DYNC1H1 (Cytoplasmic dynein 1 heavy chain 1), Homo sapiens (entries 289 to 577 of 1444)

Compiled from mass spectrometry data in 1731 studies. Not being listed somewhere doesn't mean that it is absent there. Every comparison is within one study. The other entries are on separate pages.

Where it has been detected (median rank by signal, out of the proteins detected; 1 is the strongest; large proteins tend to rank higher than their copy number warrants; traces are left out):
- lung tumor: #97 of 4700 (5 studies, 10 to 490)
- metastatic pancreatic ductal adenocarcinoma tumor: #120 of 7000 (1 study)
- CHP-212 cells: #64 of 1900 (1 study)
- HFE cells: #60 of 1700 (1 study)
- glioblastoma: #86 of 3400 (8 studies, middle half 65 to 150)
- H226 cells: #83 of 3100 (1 study)
- colon mucosa: #90 of 3700 (4 studies, 74 to 120)
- exocrine pancreas parenchyma: #74 of 2500 (1 study)
- NUGC-4 cells: #72 of 2300 (1 study)
- A549 cells: #120 of 6200 (33 studies, middle half 25 to 400)
- pancreatic islets: #100 of 4700 (3 studies, 36 to 320)
- iPSC-derived neurons: #120 of 6800 (6 studies, 3 to 760)
- brainstem organoids: #83 of 3000 (1 study)
- HPAF-II cells: #79 of 2700 (3 studies, 76 to 85)
- NCI-H660 cells: #150 of 9500 (1 study)
- brain: #95 of 3800 (5 studies, 21 to 340)
- H1688 cells: #72 of 2200 (1 study)
- ERα-CALUX cells: #110 of 4700 (1 study)
- RPTEC/TERT1 cells: #92 of 3300 (2 studies, 73 to 110)
- LOUCY cells: #96 of 3600 (1 study)
- 2102Ep cells: #90 of 3200 (1 study)
- SW620 cells: #110 of 5000 (6 studies, 36 to 760)
- RH36 cells: #100 of 4300 (1 study)
- monocytes (Homo sapiens with Zika virus): #86 of 2800 (1 study)
- NCI-H292 cells: #73 of 2000 (1 study)
- SD-1 cells: #120 of 5700 (1 study)
- HCT116 cells: #120 of 5100 (34 studies, middle half 59 to 270)
- SIG-M5 cells: #130 of 5800 (1 study)
- NB4 cells: #120 of 4900 (2 studies, 99 to 140)
- pancreatic tumor epithelium: #96 of 3200 (1 study)
- RPE1 cells: #93 of 3000 (6 studies, 13 to 270)
- brown adipocytes: #95 of 3100 (1 study)
- memory T cells: #130 of 5500 (1 study)
- dermal microvascular endothelial cells: #140 of 6700 (2 studies, 7 to 280)
- SK-OV-3 cells: #120 of 4400 (4 studies, 30 to 390)
- PLB-985 cells: #130 of 5900 (1 study)
- placental villi: #99 of 3200 (1 study)
- placental villi (Homo sapiens with Zika virus): #100 of 3200 (1 study)
- NBL-S cells: #110 of 3900 (1 study)
- air-liquid interface bronchial epithelial cultures (Homo sapiens with Rhinovirus C): #78 of 1900 (1 study)
- THP-1 macrophages: #110 of 4000 (10 studies, middle half 80 to 440)
- iPSC-derived midbrain progenitor cells: #150 of 6700 (1 study)
- H292 cells: #76 of 1700 (1 study)
- U937 cells: #140 of 5400 (6 studies, 5 to 820)
- endothelial cells: #96 of 2700 (2 studies, 4 to 190)
- ACH-3P cells: #95 of 2600 (1 study)
- AsPC-1 cells: #120 of 4000 (3 studies, 40 to 140)
- pancreatic ductal adenocarcinoma xenograft (Homo sapiens with Mus musculus): #100 of 2800 (1 study)
- uterosacral ligament: #56 of 870 (1 study)
- DLD-1 cells: #120 of 3800 (9 studies, middle half 67 to 570)
- LN-229 cells: #84 of 2000 (2 studies, 80 to 89)
- MO3.13 cells: #82 of 1800 (4 studies, 21 to 390)
- left atrial appendage: #90 of 2200 (1 study)
- ECRF24 cells: #110 of 3300 (1 study)
- OMM2.3 cells: #110 of 3300 (1 study)
- naive T cells: #140 of 5400 (1 study)
- HPB-ALL cells: #110 of 3200 (1 study)
- THP-1 cells (Homo sapiens with Semliki Forest virus): #140 of 4900 (1 study)
- Capan-2 cells: #96 of 2400 (3 studies, 76 to 100)
- SUIT-2 cells: #95 of 2300 (2 studies, 84 to 110)
- adipocytes: #120 of 3700 (2 studies, 3 to 240)
- NB1 cells: #180 of 8300 (2 studies, 3 to 360)
- cardiac organoids: #130 of 3900 (1 study)
- PL-21 cells: #150 of 5700 (1 study)
- bone marrow stromal cells: #110 of 2800 (2 studies, 58 to 160)
- SCC61 cells: #120 of 3300 (1 study)
- prostate tumor xenograft: #80 of 1500 (1 study)
- JSQ-3 cells: #120 of 3300 (1 study)
- adrenal medulla: #100 of 2400 (1 study)
- ileum: #120 of 3500 (1 study)
- ACHN cells: #120 of 3400 (1 study)
- OCI-AML5 cells: #160 of 5900 (1 study)
- HPDE cells: #100 of 2500 (1 study)
- cortical plate: #110 of 2600 (1 study)
- adipose tissue mast cells: #110 of 3000 (1 study)
- Purkinje cells: #120 of 3400 (1 study)
- skin-derived mast cells: #140 of 4100 (1 study)
- activated CD4+ T cells: #120 of 3400 (1 study)
- bronchial epithelial cells: #130 of 3600 (2 studies, 67 to 190)
- alveoli: #80 of 1400 (1 study)
- colorectal tumor: #140 of 4000 (5 studies, 97 to 1100)
- middle temporal gyrus: #120 of 3200 (1 study)
- cerebellar white matter: #64 of 890 (1 study)
- SK-N-SH cells (Homo sapiens with Japanese encephalitis virus): #120 of 3200 (1 study)
- induced regulatory T cells: #130 of 3500 (1 study)
- epithelial cells: #120 of 2900 (1 study)
- ChiPS4 cells: #140 of 3900 (1 study)
- SK-N-SH cells (Homo sapiens with West Nile virus): #120 of 3200 (1 study)
- PL45 cells: #110 of 2500 (1 study)
- induced pluripotent stem cells: #180 of 7000 (20 studies, middle half 50 to 390)
- pancreatic tumor: #160 of 5100 (4 studies, 43 to 380)
- peripheral blood AML blasts: #160 of 5500 (1 study)
- SW48 cells: #130 of 3400 (1 study)
- embryonic stem cells: #190 of 7100 (6 studies, 6 to 870)
- peripheral blood leukemia cells: #170 of 5600 (3 studies, 160 to 170)
- CFPAC-1 cells: #100 of 2200 (2 studies, 96 to 110)
- monocyte-derived dendritic cells: #100 of 2100 (1 study)
- right atrium: #160 of 5200 (2 studies, 49 to 280)
- HEL92.1.7 cells: #170 of 5800 (1 study)
- IMR-32 cells: #130 of 3200 (1 study)
- motor cortex: #120 of 3000 (1 study)
- sensorimotor cortex: #130 of 3200 (1 study)
- cartilage chondrocytes: #130 of 3100 (1 study)
- Hs 766T cells: #110 of 2400 (2 studies, 98 to 130)
- striatum: #67 of 840 (1 study)
- skin mast cells: #120 of 2900 (1 study)
- fibroblasts: #180 of 5700 (6 studies, 10 to 560)
- dorsal subventricular zone: #65 of 770 (1 study)
- head and neck squamous cell carcinoma tumor: #220 of 9200 (1 study)
- cancer-associated fibroblasts: #190 of 6700 (2 studies, 15 to 370)
- substantia nigra: #130 of 3200 (4 studies, 9 to 470)
- subplate: #68 of 830 (1 study)
- KARPAS-45 cells: #140 of 3400 (1 study)
- LNCaP cells: #170 of 5000 (8 studies, middle half 59 to 400)
- skin fibroblasts: #150 of 3900 (10 studies, middle half 57 to 240)
- pancreatic stroma: #110 of 2000 (1 study)
- CHLA-266 cells: #130 of 2700 (1 study)
- cerebral cortex: #170 of 4600 (6 studies, 26 to 350)
- Hs68 cells: #84 of 1200 (1 study)
- MKN cells: #120 of 2200 (1 study)
- neuroblastoma cells: #130 of 2700 (2 studies, 19 to 240)
- SW1463 cells: #230 of 8600 (1 study)
- ALL-SIL cells: #140 of 3300 (1 study)
- LP-1 cells: #230 of 8100 (1 study)
- CD34+ bone marrow cells: #160 of 4100 (1 study)
- OCI-AML2 cells: #180 of 5200 (2 studies, 140 to 230)
- cerebellar cortex: #86 of 1100 (2 studies, 61 to 110)
- spinal cord: #73 of 820 (1 study)
- aortic endothelial cells: #200 of 6100 (2 studies, 40 to 360)
- colon submucosa/wall: #140 of 3000 (1 study)
- MOLT-16 cells: #150 of 3400 (1 study)
- SK-N-SH cells: #150 of 3300 (1 study)
- low-density neutrophils: #150 of 3200 (1 study)
- regulatory T cells: #140 of 3100 (1 study)
- Caco-2 cells: #170 of 4500 (7 studies, 29 to 480)
- THP-1 cells (Homo sapiens with Mycobacterium marinum): #140 of 3100 (1 study)
- prostate tumor orthograft (Homo sapiens with Mus musculus): #140 of 3000 (1 study)
- SH-SY5Y cells: #220 of 7100 (16 studies, middle half 25 to 420)
- peripheral blood leukocytes: #170 of 4100 (1 study)
- HEL cells: #200 of 5500 (1 study)
- endometrial stromal cells: #95 of 1300 (1 study)
- patient-derived tumoroids: #220 of 6600 (1 study)
- OPM-2 cells: #240 of 8100 (1 study)
- OCI-AML3 cells: #180 of 4300 (3 studies, 110 to 740)
- cerebral organoids: #200 of 5400 (9 studies, middle half 23 to 290)
- conventional CD4+ T cells: #150 of 3000 (1 study)
- breast: #130 of 2300 (6 studies, 36 to 560)
- visceral adipose tissue: #130 of 2300 (3 studies, 110 to 640)
- NLF cells: #160 of 3600 (1 study)
- NUGC cells: #130 of 2200 (1 study)
- BT40 cells: #190 of 4600 (1 study)
- uterine fluid: #140 of 2400 (1 study)
- BE(2)-C cells: #210 of 5400 (2 studies, 80 to 340)
- MD55A3 cells: #250 of 7700 (1 study)
- kidney cortex: #160 of 3100 (3 studies, 12 to 610)
- infrarenal aorta: #140 of 2300 (1 study)
- macrophages: #170 of 3600 (2 studies, 33 to 310)
- left atrium: #210 of 5300 (1 study)
- cerebellum: #180 of 3700 (5 studies, 12 to 380)
- HL-60 cells: #200 of 4600 (6 studies, 19 to 1500)
- HCC827 cells: #200 of 4500 (2 studies, 130 to 260)
- HSB-2 cells: #170 of 3300 (1 study)
- CD3+ T cells: #160 of 3100 (1 study)
- RD cells: #260 of 7700 (2 studies, 84 to 430)
- lateral ganglionic eminence: #82 of 770 (1 study)
- dorsolateral prefrontal cortex: #160 of 2800 (1 study)
- white matter: #130 of 2000 (6 studies, 10 to 250)
- KM12 cells: #220 of 5500 (2 studies, 23 to 420)
- SK-MEL-239 cells: #200 of 4700 (1 study)
- neutrophils: #160 of 3100 (4 studies, 71 to 1000)
- heart left ventricle: #170 of 3100 (5 studies, 34 to 610)
- SUM159PT cells: #220 of 5600 (6 studies, 8 to 850)
- Calu-3 cells (Homo sapiens with Severe acute respiratory syndrome coronavirus 2): #260 of 7400 (4 studies, 4 to 560)
- liver microtissues: #110 of 1300 (1 study)
- oral squamous cell carcinoma tissue: #120 of 1700 (1 study)
- HUVEC: #240 of 6000 (7 studies, 13 to 400)
- melanoma: #260 of 7300 (3 studies, 43 to 870)
- Calu-3 cells: #260 of 7400 (2 studies, 64 to 460)
- P12-ICHIKAWA cells: #180 of 3300 (1 study)
- NCI-H1975 cells: #230 of 5500 (2 studies, 35 to 420)
- 3D bone model: #180 of 3300 (1 study)
- SQ20B cells: #180 of 3200 (1 study)
- PSN1 cells: #290 of 8900 (1 study)
- skeletal muscle myotubes: #180 of 3400 (2 studies, 5 to 360)
- 143B cells: #210 of 4500 (1 study)
- ARPE-19 cells: #260 of 6600 (2 studies, 19 to 490)
- Huh7 cells (Homo sapiens with Severe acute respiratory syndrome coronavirus 2): #240 of 5900 (2 studies, 56 to 430)
- SEM cells: #290 of 8100 (1 study)
- intestinal organoids: #110 of 1200 (2 studies, 17 to 200)
- differentiated neurons: #180 of 3200 (1 study)
- epidermis: #140 of 1900 (5 studies, 45 to 330)
- neural stem cells: #290 of 8400 (2 studies, 230 to 360)
- pancreatic tumor stroma: #140 of 1900 (1 study)
- pancreatic cancer cells: #260 of 6300 (3 studies, 120 to 320)
- HCC38 cells: #100 of 960 (1 study)
- iPSC-derived astrocytes: #270 of 6800 (4 studies, 48 to 630)
- glomeruli: #130 of 1600 (3 studies, 32 to 410)
- OV81.2 cells: #280 of 7200 (1 study)
- CCRF-CEM cells: #200 of 3600 (1 study)
- colon: #220 of 4300 (9 studies, middle half 98 to 420)
- MCF7 cells: #210 of 4200 (37 studies, middle half 56 to 750)
- lung endothelial cells: #310 of 8500 (1 study)
- sonicate fluid: #180 of 2700 (1 study)
- iPSC-derived dopaminergic neurons: #310 of 8800 (1 study)
- BLM cells: #300 of 7700 (1 study)
- kidney endothelial cells: #310 of 8500 (1 study)
- 786-O cells: #140 of 1600 (3 studies, 80 to 270)
- monocytes: #190 of 2900 (4 studies, 100 to 660)
- BT12 cells: #170 of 2400 (1 study)
- liver spheroids: #210 of 3700 (2 studies, 57 to 360)
- LX-2 cells: #300 of 7300 (2 studies, 280 to 320)
- upper respiratory tract swabs (Homo sapiens with Severe acute respiratory syndrome coronavirus 2): #120 of 1200 (1 study)
- cardiac endothelial cells: #320 of 8400 (1 study)
- A375 cells: #270 of 5600 (16 studies, middle half 150 to 650)
- trophoblast stem cells: #260 of 5200 (2 studies, 13 to 510)
- DAOY cells: #280 of 5900 (2 studies, 180 to 380)
- bone marrow leukemic blasts: #170 of 2200 (1 study)
- blood outgrowth endothelial cells: #330 of 8300 (1 study)
- HT-1080 cells: #260 of 5000 (5 studies, 18 to 540)
- MAST109 cells: #340 of 8700 (1 study)
- SKM-1 cells: #280 of 6000 (1 study)
- T-REx-293 cells: #310 of 7100 (2 studies, 55 to 560)
- retina: #240 of 4100 (2 studies, 20 to 450)
- brain endothelial cells: #340 of 8500 (1 study)
- Ramos cells: #250 of 4500 (5 studies, 76 to 730)
- HEK293T cells: #250 of 4700 (50 studies, middle half 61 to 580)
- OE33 cells: #250 of 4600 (2 studies, 80 to 420)
- tubulointerstitium: #130 of 1300 (1 study)
- medial ganglionic eminence: #100 of 760 (1 study)
- nasal mucosa: #190 of 2400 (2 studies, 31 to 340)
- dermal fibroblasts: #280 of 5300 (10 studies, middle half 160 to 460)
- MFM223 and MDA-MB-231 cells: #320 of 6900 (1 study)
- T47D cells: #250 of 4300 (8 studies, middle half 19 to 530)
- KCNR cells: #360 of 8700 (1 study)
- liver endothelial cells: #350 of 8400 (1 study)
- BT-474 cells: #300 of 5800 (4 studies, 8 to 630)
- brainstem: #250 of 4000 (1 study)
- temporal cortex: #270 of 4800 (2 studies, 240 to 300)
- myotubes: #200 of 2500 (3 studies, 38 to 360)
- SK-MEL-147 cells: #350 of 8000 (1 study)
- Ishikawa cells: #290 of 5400 (2 studies, 26 to 550)
- olfactory bulb: #220 of 3000 (2 studies)
- VCaP cells: #320 of 6300 (2 studies, 48 to 590)
- Mast97 cells: #380 of 8700 (1 study)
- proximal colon: #160 of 1600 (1 study)
- gingival fibroblasts (Homo sapiens with Human alphaherpesvirus 1): #290 of 5200 (1 study)
- distal colon: #160 of 1600 (1 study)
- iPSC-derived endothelial cells: #330 of 6700 (1 study)
- T24 cells: #270 of 4400 (4 studies, 5 to 1100)
- HaCaT cells: #200 of 2500 (9 studies, middle half 120 to 410)
- peripheral blood mononuclear cells: #310 of 5900 (5 studies, 13 to 1500)
- Huh7 cells: #330 of 6500 (14 studies, middle half 85 to 590)
- H1299 cells: #350 of 7300 (3 studies, 250 to 600)
- meninges: #220 of 2800 (2 studies, 52 to 380)
- hESC-derived organoids: #350 of 7200 (1 study)
- BT-20 cells: #320 of 6000 (2 studies, 14 to 630)
- Flp-In T-REx 293 cells: #380 of 8300 (1 study)
- mammary gland: #130 of 950 (1 study)
- LUHMES cells: #280 of 4700 (2 studies, 12 to 560)
- skin: #180 of 1900 (14 studies, middle half 110 to 400)
- iPSC-derived cardiomyocytes: #290 of 4600 (8 studies, middle half 160 to 420)
- ventricular zone: #220 of 2600 (1 study)
- glioma stem cells: #360 of 7000 (3 studies, 160 to 380)
- pancreatic ductal adenocarcinoma cells: #160 of 1400 (1 study)
- patient-derived glioblastoma cells: #270 of 4100 (1 study)
- spleen: #240 of 3200 (1 study)
- EA.hy926 cells: #380 of 7900 (2 studies, 220 to 550)
- kidney tubules: #300 of 5000 (1 study)
- bone marrow mesenchymal stromal cells: #300 of 4800 (2 studies, 28 to 580)
- terminal ileum: #170 of 1500 (1 study)
- glioblastoma stem cells: #240 of 2900 (2 studies, 43 to 440)
- HFF-1 cells (Homo sapiens with Monkeypox virus): #240 of 3000 (1 study)
- breast lobules: #130 of 900 (1 study)
- colon goblet cells: #370 of 6800 (1 study)
- SK-N-BE(2) cells: #360 of 6600 (2 studies, 63 to 660)
- Caki-2 cells: #210 of 2100 (2 studies, 100 to 310)
- SeAx cells: #270 of 3500 (1 study)
- breast milk: #98 of 460 (1 study)
- fibroblastic foci: #200 of 2000 (2 studies, 79 to 330)
- MelJuSo cells: #330 of 5000 (2 studies, 160 to 490)
- NCI-H2030 cells: #350 of 5600 (2 studies, 320 to 380)
- KGN cells: #300 of 4100 (3 studies, 52 to 490)
- N/TERT-1 keratinocytes: #390 of 6900 (1 study)
- Huh1 cells: #360 of 5900 (2 studies, 12 to 710)
- coronary artery endothelial cells: #300 of 3900 (4 studies, 7 to 2000)
- SW480 cells: #380 of 6500 (9 studies, middle half 76 to 430)
- high-grade glioma: #280 of 3500 (2 studies, 260 to 300)
- HEK293T cells (Homo sapiens with Severe acute respiratory syndrome coronavirus 2): #340 of 5200 (1 study)
- THP-1 cells: #320 of 4400 (20 studies, middle half 110 to 720)